alpha-CEHC

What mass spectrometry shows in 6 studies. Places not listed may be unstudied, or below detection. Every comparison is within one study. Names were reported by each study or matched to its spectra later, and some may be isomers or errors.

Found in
- blood serum (Mus musculus)	2 studies
- feces (microbial community with Homo sapiens)	2 studies
- feces (Homo sapiens)	1 study
- urine (Homo sapiens)	1 study
- blood plasma (Rattus norvegicus)	1 study